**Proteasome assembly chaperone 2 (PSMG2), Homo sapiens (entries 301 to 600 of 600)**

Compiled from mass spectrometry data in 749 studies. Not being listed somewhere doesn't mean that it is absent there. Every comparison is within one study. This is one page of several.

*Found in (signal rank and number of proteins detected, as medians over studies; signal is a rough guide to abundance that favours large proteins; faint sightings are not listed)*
* MRC-5 cells (Homo sapiens with Simian adenovirus Y25 with Severe acute respiratory syndrome coronavirus 2) — rank 2900 of 5900 (1 study)
* T-ALL cells — rank 3200 of 7500 (1 study)
* blood outgrowth endothelial cells — rank 3400 of 8300 (1 study)
* urothelial tumoroids — rank 2300 of 3800 (1 study)
* JSQ-3 cells — rank 2100 of 3300 (1 study)
* neural progenitor cells — rank 3200 of 7500 (2 studies, 2700 to 3800)
* iPSC-derived astrocytes — rank 3100 of 6900 (3 studies, 1900 to 3200)
* urothelial tumor cells — rank 2300 of 3700 (1 study)
* dermal fibroblasts — rank 2800 of 5700 (5 studies, 1900 to 3500)
* N/TERT keratinocytes — rank 2600 of 4700 (1 study)
* patient-derived tumoroids — rank 3100 of 6600 (1 study)
* MM6 cells — rank 2900 of 5900 (1 study)
* HUVEC — rank 3100 of 6500 (5 studies, 2600 to 3500)
* HFFF-TERT fibroblasts (Homo sapiens with Vaccinia virus) — rank 3200 of 6900 (2 studies, 1600 to 4700)
* colon goblet cells — rank 3100 of 6800 (1 study)
* articular chondrocytes — rank 3300 of 7200 (1 study)
* MKL-1 cells (Homo sapiens with Merkel cell polyomavirus) — rank 2400 of 3900 (1 study)
* KBM-7 cells — rank 3300 of 7500 (1 study)
* A549 cells (Homo sapiens with Influenza B virus) — rank 2800 of 5300 (1 study)
* monocyte-derived macrophages — rank 2900 of 5700 (1 study)
* MUTZ-3 cells — rank 2500 of 4200 (1 study)
* HFFF-TERT fibroblasts — rank 3200 of 6900 (2 studies, 1600 to 4800)
* A549 cells (Homo sapiens with Influenza A virus) — rank 3300 of 7100 (4 studies, 2900 to 4200)
* HFF-1 cells — rank 2800 of 5400 (3 studies, 1400 to 4200)
* cultured adipocytes — rank 3000 of 6000 (1 study)
* SKM-1 cells — rank 3000 of 6000 (1 study)
* HBEC3-KT cells — rank 2600 of 4600 (1 study)
* skeletal muscle myotubes — rank 2200 of 3300 (1 study)
* A549 cells (Homo sapiens with Human adenovirus C serotype 5) — rank 2900 of 5600 (1 study)
* pericytes — rank 3200 of 6500 (1 study)
* Burkitt lymphoma tumor — rank 2700 of 4900 (1 study)
* SCaBER cells — rank 2900 of 5400 (1 study)
* iPSC-derived dopaminergic neurons — rank 3700 of 8800 (1 study)
* HEL cells — rank 2900 of 5500 (1 study)
* skin — rank 2700 of 4700 (1 study)
* OCI-AML2 cells — rank 2900 of 5200 (2 studies, 2400 to 3400)
* iPSC-derived midbrain dopaminergic neurons — rank 3300 of 6800 (2 studies, 2900 to 3700)
* PL-21 cells — rank 3000 of 5700 (1 study)
* transplanted colon organoids — rank 2700 of 4700 (1 study)
* glioma stem cells — rank 3700 of 8500 (2 studies, 3000 to 4400)
* 1BR3-hTERT cells — rank 3500 of 7400 (1 study)
* liver metastasis — rank 3400 of 7000 (1 study)
* HFF-1 cells (Homo sapiens with Human betaherpesvirus 5) — rank 2900 of 5100 (1 study)
* tonsil — rank 2800 of 5000 (1 study)
* 293T cells (Homo sapiens with Severe acute respiratory syndrome coronavirus 2) — rank 3500 of 7600 (1 study)
* CD4+ T cells — rank 3600 of 7700 (2 studies, 2400 to 4700)
* MRC-5 cells — rank 3100 of 5900 (1 study)
* LGG275 astrocytoma cells — rank 3000 of 5300 (1 study)
* prostate cancer cells — rank 3700 of 8400 (2 studies, 2500 to 4900)
* SK-MEL-239 cells — rank 2800 of 4700 (1 study)
* KYSE-270 cells — rank 3700 of 8300 (1 study)
* ME-1 cells — rank 3100 of 5800 (1 study)
* hepatic stellate cells — rank 3300 of 6400 (1 study)
* NT2-D1 cells — rank 2800 of 4800 (1 study)
* Ewing sarcoma xenograft tumors (Homo sapiens with Mus musculus) — rank 3000 of 5600 (1 study)
* H9 embryonic stem cells — rank 2800 of 4600 (1 study)
* VCaP cells — rank 3200 of 6300 (2 studies, 2400 to 4100)
* BT-20 cells — rank 3200 of 6000 (2 studies, 1900 to 4400)
* A549-ACE2 cells (Homo sapiens with Severe acute respiratory syndrome-related coronavirus) — rank 3100 of 5700 (1 study)
* induced regulatory T cells — rank 2400 of 3500 (1 study)
* THP-1 macrophages (Homo sapiens with Vaccinia virus) — rank 3500 of 7200 (1 study)
* KMS-34 cells — rank 2800 of 4700 (1 study)
* tumor — rank 3200 of 6200 (1 study)
* neuroblastoma cells — rank 2500 of 3800 (1 study)
* SD-1 cells — rank 3100 of 5700 (1 study)
* 293T cells — rank 3600 of 7600 (1 study)
* gastric cancer cell lines — rank 3600 of 7500 (1 study)
* Hep3B2.1-7 cells — rank 3400 of 6600 (1 study)
* OKF6/TERT1 cells — rank 2700 of 4100 (1 study)
* enteroids — rank 3300 of 6300 (1 study)
* NCI-H660 cells — rank 4100 of 9500 (1 study)
* coronary artery smooth muscle cells — rank 2700 of 4000 (1 study)
* KG-1a cells — rank 3200 of 6000 (1 study)
* ARPE-19 cells — rank 3400 of 6600 (2 studies, 2200 to 4600)
* mesenchymal stem cells — rank 3500 of 6900 (2 studies, 2700 to 4300)
* OPM-2 cells — rank 3800 of 8100 (1 study)
* pericytes (Homo sapiens with Human immunodeficiency virus 1 with Severe acute respiratory syndrome coronavirus 2) — rank 3400 of 6500 (1 study)
* medulloblastoma tumor — rank 3900 of 8300 (1 study)
* granulosa cells — rank 3200 of 5700 (1 study)
* prostate cancer organoids — rank 3600 of 7100 (1 study)
* skin organoid epidermis — rank 3600 of 7100 (1 study)
* HEK293A cells — rank 2800 of 4400 (1 study)
* exocrine pancreas — rank 3500 of 6700 (1 study)
* renal proximal tubular epithelial cells (Homo sapiens with BK polyomavirus) — rank 3700 of 7500 (1 study)
* OCI-AML3 cells — rank 3100 of 5100 (2 studies, 2700 to 3400)
* ovarian tumor — rank 3700 of 7300 (3 studies, 3400 to 4600)
* iPSC-derived neurons — rank 3700 of 7500 (4 studies, 1700 to 4600)
* diffuse intrinsic pontine glioma cells — rank 2800 of 4100 (1 study)
* cortical organoids — rank 3000 of 4800 (1 study)
* cardiac fibroblasts — rank 2700 of 3900 (1 study)
* induced neurons — rank 4100 of 8700 (2 studies, 3900 to 4300)
* intestinal epithelial cell monolayers — rank 3200 of 5500 (1 study)
* pericytes (Homo sapiens with Severe acute respiratory syndrome coronavirus 2) — rank 3500 of 6500 (1 study)
* A-498 cells — rank 3200 of 5300 (2 studies, 2100 to 4300)
* colorectal adenoma — rank 3500 of 6300 (2 studies)
* Huh7 cells (Homo sapiens with SARS coronavirus) — rank 3500 of 6500 (1 study)
* HCCLM3 cells — rank 3400 of 5800 (1 study)
* lung adenocarcinoma cells — rank 3700 of 7100 (2 studies, 3000 to 4500)
* differentiated neural progenitor cells — rank 3400 of 5900 (1 study)
* ERα-CALUX cells — rank 3100 of 4700 (1 study)
* SK-N-BE(2) cells (Homo sapiens with Human alphaherpesvirus 3) — rank 3300 of 5600 (1 study)
* Calu-3 cells — rank 3800 of 7400 (2 studies, 3300 to 4400)
* jejunal enterocytes — rank 3500 of 6200 (1 study)
* liver — rank 3300 of 5600 (5 studies, 2400 to 3700)
* skin tumor — rank 3600 of 6500 (1 study)
* Huh7 cells (Homo sapiens with Severe acute respiratory syndrome coronavirus 2) — rank 3400 of 5900 (2 studies, 2900 to 4000)
* A549-ACE2 cells — rank 3300 of 5400 (2 studies, 3100 to 3500)
* A549-ACE2 cells (Homo sapiens with Severe acute respiratory syndrome coronavirus 2) — rank 3300 of 5400 (2 studies, 3100 to 3500)
* pancreas — rank 3600 of 6200 (3 studies, 2400 to 4300)
* Ewing sarcoma cells — rank 3900 of 7300 (1 study)
* renal proximal tubular epithelial cells — rank 3900 of 7500 (1 study)
* iPSC-derived endothelial cells — rank 3700 of 6700 (1 study)
* NCI-H929 cells — rank 4200 of 8500 (1 study)
* HLE-B3 cells — rank 3100 of 4600 (1 study)
* kidney tubulointerstitium — rank 3700 of 6800 (1 study)
* cultured breast cell line — rank 3800 of 6900 (1 study)
* EOL-1 cells — rank 3500 of 5900 (1 study)
* fibroblasts (Homo sapiens with Murine respirovirus) — rank 3900 of 7300 (1 study)
* KM12 cells — rank 3800 of 6700 (1 study)
* bone marrow mesenchymal stromal cells — rank 3200 of 4800 (2 studies, 2500 to 3900)
* colon cancer cells — rank 3600 of 6100 (1 study)
* breast — rank 3600 of 5900 (1 study)
* EBC-1 cells — rank 3900 of 7100 (1 study)
* H441 cells — rank 4100 of 7700 (2 studies, 3800 to 4400)
* K029A cells — rank 3800 of 6600 (1 study)
* RC-K8 cells — rank 4200 of 7800 (1 study)
* pancreatic stroma — rank 3400 of 5300 (1 study)
* HFFF-TERT fibroblasts (Homo sapiens with human cytomegalovirus) — rank 4000 of 7300 (1 study)
* colorectal cancer organoids — rank 3700 of 6200 (1 study)
* HUVEC-CS cells — rank 3700 of 5900 (1 study)
* Huh7 cells — rank 4100 of 7500 (8 studies, middle half 2600 to 4500)
* Panc 10.05 cells — rank 3500 of 5500 (1 study)
* kidney tubular epithelial cells — rank 4600 of 9200 (1 study)
* jejunal mucosa — rank 3900 of 6400 (1 study)
* lung — rank 4500 of 8800 (3 studies, 3900 to 6400)
* RCC4 cells — rank 3800 of 6300 (1 study)
* urothelial cells — rank 4200 of 7500 (1 study)
* exocrine pancreas parenchyma — rank 3700 of 5900 (1 study)
* urothelial cells (Homo sapiens with BK polyomavirus) — rank 4200 of 7500 (1 study)
* LM2 cells — rank 4200 of 7400 (1 study)
* synovial membrane — rank 4000 of 7000 (1 study)
* luminal progenitor cells — rank 3700 of 5800 (1 study)
* COR-L24 cells — rank 4500 of 8500 (1 study)
* IGROV1 cells — rank 3500 of 5200 (1 study)
* synovial fibroblasts — rank 3800 of 6000 (1 study)
* cardiac organoids — rank 4000 of 6600 (1 study)
* LM3 cells — rank 3600 of 5300 (1 study)
* kidney cortex — rank 3900 of 6200 (1 study)
* AMO-1 cells — rank 3600 of 5300 (1 study)
* H4 cells — rank 3500 of 5100 (1 study)
* pancreatic islets — rank 4100 of 6900 (1 study)
* memory T cells — rank 3700 of 5500 (1 study)
* ML-2 cells — rank 3800 of 5800 (1 study)
* KM12L4a cells — rank 3700 of 5600 (1 study)
* SU.86.86 cells — rank 4400 of 7900 (1 study)
* aortic smooth muscle cells — rank 3600 of 5300 (1 study)
* medulloblastoma — rank 4400 of 7700 (2 studies, 3800 to 5000)
* soleus muscle — rank 3800 of 5800 (1 study)
* LS1034 cells — rank 4400 of 7900 (1 study)
* MD55A3 cells — rank 4400 of 7700 (1 study)
* LNCaP AI cells — rank 4100 of 6700 (1 study)
* embryoid bodies — rank 4300 of 7200 (1 study)
* head and neck squamous cell carcinoma tumor — rank 4900 of 9200 (1 study)
* naive T cells — rank 3800 of 5400 (1 study)
* retinal pigment epithelium — rank 4400 of 7100 (1 study)
* cerebral organoids — rank 4300 of 6800 (4 studies, 3100 to 5200)
* OV231 cells — rank 4500 of 7200 (1 study)
* foreskin fibroblasts — rank 4600 of 7200 (1 study)
* midbrain organoids — rank 4300 of 6300 (1 study)
* HPAC cells — rank 4200 of 6100 (1 study)
* adrenal gland — rank 4300 of 6300 (1 study)
* Huh7 cells (Homo sapiens with MERS coronavirus) — rank 4500 of 6900 (1 study)
* organotypic epidermis — rank 4500 of 6700 (1 study)
* valve interstitial cells — rank 4800 of 7600 (1 study)
* thoracic aorta — rank 4600 of 6800 (1 study)
* HFFF2 cells (Homo sapiens with Human betaherpesvirus 5) — rank 4600 of 6800 (1 study)
* iPSC-derived cardiac cells — rank 4800 of 6800 (1 study)
* white matter — rank 4800 of 6900 (1 study)
* D283 Med cells — rank 5800 of 9600 (1 study)
* SEM cells — rank 5400 of 8100 (1 study)
* TT cells — rank 5600 of 8100 (1 study)
* iPSC-derived neural cells — rank 5700 of 8300 (1 study)

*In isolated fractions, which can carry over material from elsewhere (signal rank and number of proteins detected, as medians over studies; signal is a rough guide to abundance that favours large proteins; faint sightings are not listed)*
* IMR-90 cells, insoluble fraction — rank 1000 of 7300 (1 study)
* MIA PaCa-2 cells, soluble fraction — rank 580 of 2000 (1 study)
* HEK293F cells, cytosol — rank 770 of 2900 (1 study)
* IMR-90 cells, soluble fraction — rank 1300 of 7100 (1 study)
* Jurkat cells, extracellular vesicles — rank 1100 of 4100 (2 studies, 880 to 1300)
* BLaER1 cells, chromatin — rank 1300 of 4800 (1 study)
* MDA-MB-231 cells, cytosol — rank 1200 of 4200 (1 study)
* K562 cells, NP-40-soluble fraction — rank 1600 of 5400 (1 study)

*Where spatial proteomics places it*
* cytosol (UniProt gives nucleus) — U2OS cells, NCI-H2009 cells, A549 cells

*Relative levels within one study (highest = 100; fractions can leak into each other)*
* MDA-MB-468 cells 100, MDA-MB-231 cells 66, HCC2157 cells 65, HCC1599 cells 65, down to SUM185PE cells 39
* liver sinusoidal endothelial cells 100, hepatic stellate cells 50, hepatocytes 9, Kupffer cells 4
* RKO cells 100, induced pluripotent stem cells 50, HT-29 cells 49
* UT-7 cells 100, SET-2 cells 98, Mono-Mac-6 cells 85, KG-1 cells 83, down to ML-2 cells 27
* KYSE-270 cells 100, COR-L24 cells 68, SU.86.86 cells 60, TT cells 27
* Jurkat cells 100, CAL-33 cells 81, SK-N-AS cells 75, HEK293T cells 40
* HCT116 cells 100, RPE1 cells 74, HEK293T cells 49, U2OS cells 44
* PLC/PRF/5 cells 100, SNU-182 cells 74, HLF cells 70, HuH-1 cells 63, down to Huh7 cells 26
* A431 cells 100, K562 cells 87, Jurkat cells 79, BLM cells 77, down to MCF7 cells 29
* PANC-1 cells 100, SW1990 cells 96, AsPC-1 cells 58, Panc 10.05 cells 37, down to HPAC cells 25
* K562 cells 100, GAMG cells 55, HEK293 cells 26, Jurkat cells 24, down to U2OS cells 6
* NCI-H23 cells culture medium 100, NCI-H1437 cells culture medium 72, NCI-H1975 cells culture medium 50
* SK-OV-3 cells 100, NIH:OVCAR-3 cells 68, A2780 cells 66, ES-2 cells 63, down to CaOV3 cells 21
* fractions of neural stem cells: cytosol 100, whole 90, nucleus 33

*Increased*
* EBV infection (2 days) vs uninfected — primary B cells isolated from human peripheral blood and cultured — 1.9× (n=3)
* EBV infection (4 days) vs uninfected — primary B cells isolated from human peripheral blood and cultured — 4.3× (n=3)
* EBV infection (7 days) vs uninfected — primary B cells isolated from human peripheral blood and cultured — 3.7× (n=3)
* EBV infection (14 days) vs uninfected — primary B cells isolated from human peripheral blood and cultured — 3.4× (n=3)
* EBV infection (28 days) vs uninfected — primary B cells isolated from human peripheral blood and cultured — 3.5× (n=3)
* triple-negative breast tumor vs matched adjacent non-tumor tissue — surgically resected breast tissue from patients with triple-negative breast cancer — 2.4× (n=9)
* SARS-CoV-2 infection (24 h) vs mock — human Calu-3 cells — 1.5× (n=3)
* 96 h after BCR stimulation vs before stimulation — primary chronic lymphocytic leukemia B cells from peripheral blood of patients, cultured ex vivo — 1.8× (n=6)
* BRG1 knockout after 8 months vs early time point — human HCT116 colorectal cancer cells — 1.5× (n=2)
* cysteine-free medium vs complete medium (24 h) — human HEK293T cells — 2.1× (n=4)
* LYN knockout vs wild type — secreted proteins in serum-free conditioned medium of human HS-5 bone marrow stromal cells — quantified only in LYN KO (n=3)
* iPSC 201B7 vs parental dermal fibroblasts — human induced pluripotent stem cells 201B7 vs human dermal fibroblasts HDF1388 in culture — 2.3× (n=3)
* JC polyomavirus infection (day 21) vs mock infection — small extracellular vesicles from the supernatant of human iPSC-derived astrocytes — 1.9× (n=4)
* JC polyomavirus infection (day 28) vs mock infection — small extracellular vesicles from the supernatant of human iPSC-derived astrocytes — 2× (n=4)
* hepatocellular carcinoma tumor vs adjacent non-tumor tissue — liver tissue from patients with hepatocellular carcinoma — 1.6× (n=124)
* large cell neuroendocrine carcinoma vs adenocarcinoma — early-stage non-small cell lung cancer tumours — 1.3× (n=10)
* MDA-MB-231 triple-negative breast cancer cells vs non-tumorigenic MCF-10A cells — human MDA-MB-231 breast cancer cells vs human MCF-10A breast epithelial cells — 2.3× (n=9)
* Plasmax vs DMEM culture medium — human MDA-MB-231BR breast cancer cells — quantified only in Plasmax (n=3)
* signet ring carcinoma cells vs non-cancerous epithelial cells — laser-microdissected cells from formalin-fixed prostate tissue of a patient with signet ring cell carcinoma — 2.9× (n=3)
* 48 h after enzymatic dissociation vs undissociated monolayer — human induced pluripotent stem cell-derived retinal pigment epithelium monolayers — 1.4× (n=3)
* enlarged cells vs contact-inhibited cells, both in palbociclib for 6 days — human RPE1 cells arrested in G1 with palbociclib — 1.6× (n=3)

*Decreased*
* 6 Gy irradiation (48 h) vs untreated, in PBRM1 knockout cells — human 1BR3-hTERT immortalized fibroblasts — 1.5× (n=2)
* thalidomide-degrader-resistant vs parental — human A1847 ovarian cancer cells — 1.7× (n=4)
* PR8 wild-type influenza A virus infection vs mock — human A549 cells — 1.6× (n=6)
* PR8 virus with NS1 F103/M106 infection vs mock — human A549 cells — 1.6× (n=6)
* differentiated cells vs stem cells — differentiated epithelial cells of human colon organoids grown in vitro vs stem cells of human colon organoids grown in vitro — 1.5× (n=3)
* cortical organoids (IDMA medium) vs undifferentiated iPSCs — 10-week cortical organoids differentiated from human induced pluripotent stem cells vs human induced pluripotent stem cells (UCLiOO017-A-1 line) — 1.7× (n=3)
* cortical organoids (BrainPhys medium) vs undifferentiated iPSCs — 10-week cortical organoids differentiated from human induced pluripotent stem cells vs human induced pluripotent stem cells (UCLiOO017-A-1 line) — 2.3× (n=3)
* STM METTL3 inhibitor vs DMSO — cultured human cells — 1.4× (n=4)
* embryoid bodies vs iPSCs — embryoid bodies differentiated from human hi12 iPSCs vs human hi12 induced pluripotent stem cells — 1.3× (n=3)
* TGFB1 (10 ng/mL, 48 h) vs untreated — human HCCLM3 hepatocellular carcinoma cells — 1.6× (n=3)
* HK83 Δtle5 Δglh vs wild-type HK83, both with A. actinomycetemcomitans JP2 — immortalized human gingival keratinocyte HGEK-16 cells — 2.4× (n=6)
* sodium butyrate plus IL-5 (5 days) vs undifferentiated — human HL-60 clone 15 cells — 1.5× (n=4)
* miR-940 overexpression vs control pre-miR transfection — human HT-1080 fibrosarcoma cells — 2.1× (n=4)
* ionizing radiation-induced senescence vs proliferating cells — human hTERT RPE-1 retinal pigment epithelial cells — 2× (n=4)
* day 7 vs day 0 of differentiation — human imBMEP-A immortalized bone marrow erythroid progenitor cells — 5× (n=8)
* Ngn2-induced neurons (18 days) vs hiPSCs — human hiPSC-derived Ngn2-induced neurons vs human hiPSCs — 4.1× (n=2)
* day 10 vs day 0 of neuronal differentiation — H9 human embryonic stem cells differentiating into induced neurons by NGN2 induction — 1.3× (n=2)
* day 12 vs day 0 of neuronal differentiation — H9 human embryonic stem cells differentiating into induced neurons by NGN2 induction — 1.4× (n=2)
* 9 days of differentiation vs undifferentiated iPSCs — human iPSC-derived NGN2-induced glial-free excitatory neurons (igNeurons) differentiated from iPSCs — 16× (n=3)
* day 7 of neuronal induction vs undifferentiated iPSCs — human iPSC-derived cells carrying doxycycline-inducible NGN2, cultured feeder-free — 4.2× (n=3)
* day 14 of neuronal induction vs undifferentiated iPSCs — human iPSC-derived cells carrying doxycycline-inducible NGN2, cultured feeder-free — 3.9× (n=3)
* day 60 vs day 5 of maturation, wild type — human iPSC-derived cardiomyocytes — 4.3× (n=3)
* day 60 vs day 5 of maturation, cTnC D65A mutant — human iPSC-derived cardiomyocytes — 1.7× (n=3)
* day 7 of neuronal differentiation vs undifferentiated iPSCs — human KOLF2.1J iPSCs differentiated into neurons in culture — 2.1× (n=5)
* day 10 of neuronal differentiation vs undifferentiated iPSCs — human KOLF2.1J iPSCs differentiated into neurons in culture — 2.4× (n=5)
* day 14 of neuronal differentiation vs undifferentiated iPSCs — human KOLF2.1J iPSCs differentiated into neurons in culture — 1.9× (n=5)
* day 21 of neuronal differentiation vs undifferentiated iPSCs — human KOLF2.1J iPSCs differentiated into neurons in culture — 2.1× (n=5)
* day 28 of neuronal differentiation vs undifferentiated iPSCs — human KOLF2.1J iPSCs differentiated into neurons in culture — 2.6× (n=5)
* day 7 of differentiation vs day 0 iPSCs — human Ff-I01 iPSCs differentiated into hepatocyte-like cells in 2D culture — 2.9× (n=3)
* day 9 of differentiation vs day 0 iPSCs — human Ff-I01 iPSCs differentiated into hepatocyte-like cells in 2D culture — 2.5× (n=3)
* day 11 of differentiation vs day 0 iPSCs — human Ff-I01 iPSCs differentiated into hepatocyte-like cells in 2D culture — 3.1× (n=3)
* day 13 of differentiation vs day 0 iPSCs — human Ff-I01 iPSCs differentiated into hepatocyte-like cells in 2D culture — 3.5× (n=3); this study has 2 more such comparisons
* apical-out suspension culture vs Matrigel culture, both in differentiation medium for 6 days — human jejunal enteroids derived from adult stem cells — 2.6× (n=4)
* 100 nM CG-428 (2 h) vs DMSO — human KM-12 colorectal cancer cells — 1.5× (n=3)
* 10 nM R1881 vs ethanol vehicle — human LNCaP cells grown in charcoal-stripped serum medium — 1.6× (n=3)
* day 15 of differentiation vs day 0, wild type — human LUHMES cells differentiated towards neurons in culture — 2.5× (n=3)
* co-culture with neural progenitor cells vs spheroids alone — human MCF-7 breast cancer cells FACS-sorted from 3D spheroids — 1.7× (n=4)
* palbociclib (7 days) vs DMSO, in serum-containing medium — human MDA-MB-231 breast cancer cells — 1.8× (n=2)
* palbociclib (7 days) vs DMSO, serum-free medium for the last 24 h — human MDA-MB-231 breast cancer cells — 1.5× (n=3)
* palbociclib (7 days) vs DMSO — serum-free culture medium of human MDA-MB-231 breast cancer cells — 1.5× (n=3)
* M1 polarization (LPS + IFN-gamma) vs M2 polarization (IL-4 + IL-13) — in vitro polarized macrophages derived from blood monocytes of healthy donors — 1.8× (n=3)
* 500 nM brequinar (7 days) vs DMSO — human PaTu-8902 pancreatic cancer cells — 1.4× (n=3)
* day 3 vs day 0 of neuronal induction, 2D culture — human ReNcell neural stem cells differentiated into neurons — 1.7× (n=2)
* day 8 vs day 0 of neuronal induction, 2D culture — human ReNcell neural stem cells differentiated into neurons — 1.9× (n=2)
* day 18 vs day 0 of neuronal induction, 2D culture — human ReNcell neural stem cells differentiated into neurons — 1.6× (n=2)
* day 8 vs day 0 of neuronal induction, 3D culture — human ReNcell neural stem cells differentiated into neurons — 1.6× (n=2)
* day 18 vs day 0 of neuronal induction, 3D culture — human ReNcell neural stem cells differentiated into neurons — 2.1× (n=2)
* 8 days vs 0 min of differentiation — human pluripotent stem cells differentiating into cerebral organoids — 1.3× (n=4)
* PMA-differentiated M0 macrophages vs undifferentiated THP-1 monocytes — PMA-differentiated human THP-1 macrophages vs human THP-1 cells — 2.4× (n=3)
* 1 mM glyoxal (48 h) vs untreated — primary human umbilical vein endothelial cells (HUVEC) — 1.6× (n=4)

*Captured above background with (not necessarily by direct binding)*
* anti-FLAG (FLAG-TCF7L1) pull-down vs IgG control — chromatin immunoprecipitates from doxycycline-induced human H9-TCF7L1 embryonic stem cells — 18× (n=3)
* PSMB4-tagged pull-down vs untagged wild-type control, not crosslinked — streptavidin pull-downs from human HCT116 cells — quantified only in PSMB4 tag (n=3)
* RPN11-biotin pull-down vs untagged wild-type control, not crosslinked — streptavidin pull-downs from human HCT116 cells — 2.8× (n=2)
* RPN1-biotin pull-down vs untagged wild-type control, not cross-linked — streptavidin pull-downs from human HCT116 cells — 11× (n=2)
* biotin-tagged PSMB4 pull-down vs untagged wild-type control, both crosslinked — streptavidin pull-downs from in situ SDA-photo-crosslinked human HCT116 cells — 6.3× (n=3)
* PSMA4-miniTurbo pull-down vs miniTurbo-only control pull-down, both untreated — streptavidin pull-downs of biotinylated proteins from human HEK293 (Flp-In T-REx) cells expressing PSMA4-miniTurbo vs streptavidin pull-downs of biotinylated proteins from human HEK293 (Flp-In T-REx) cells expressing miniTurbo alone — 43× (n=4)
* ubiquitin pull-down vs empty beads — Strep-Tactin pull-downs from human HEK293T cell lysate — quantified only in ubiquitin (n=3)
* PSMA4-BirA* pull-down vs BirA* alone — streptavidin pull-downs from human HEK293T (Flp-In T-REx 293) cells with tetracycline-induced expression of the biotin ligase BirA*, grown with biotin — 61× (n=4)

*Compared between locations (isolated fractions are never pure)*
* immune-enriched vs tumor-enriched cellular neighborhood — archival FFPE triple-negative breast cancer tissue, laser-microdissected cellular neighborhoods — 2.5× lower (n=4)
* nucleus vs cytosol, resting cells — Homo sapiens CD4+ T cells — 2.3× lower (n=3)
* membrane/organelle fraction vs cytosol, resting cells — Homo sapiens CD4+ T cells — 2.3× lower (n=3)
* nuclear fraction vs cytoplasmic fraction — Homo sapiens HEK293F cells — 4.2× lower (n=4)
* hepatic stellate cells vs hepatocytes — Homo sapiens — 5.8× higher (n=3)
* KURAMOCHI vs OVSAHO cells — Homo sapiens — 2.3× lower (n=6)
* KURAMOCHI vs NIHOVCAR3 cells — Homo sapiens — 3.1× lower (n=6)
* liver sinusoidal endothelial cells vs hepatocytes — Homo sapiens — 11× higher (n=3)
* nucleus vs whole cell input — human neural stem cells — 2.3× lower (n=4)
* nucleus vs cytosol — human neural stem cells — 2.8× lower (n=4)
* PC3 vs 22RV1 cells, both vehicle controls in full medium — Homo sapiens — 3.3× higher (n=2)
* RKO cells vs iPSCs — Homo sapiens — 2× higher (n=3)
* small membrane-bound remnants vs cell lysate — human SW480 colorectal cancer cells — 2× lower (n=3)

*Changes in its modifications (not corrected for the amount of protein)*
* K154 acetylation (Q969U7): HDAC3 knockout with catalytically inactive HDAC3 vs wild type — human HAP1 cells — 1.4× lower (n=3)
* K96 acetylation (Q969U7): HDAC3 knockout with catalytically inactive HDAC3 vs wild type — human HAP1 cells — 1.4× lower (n=3)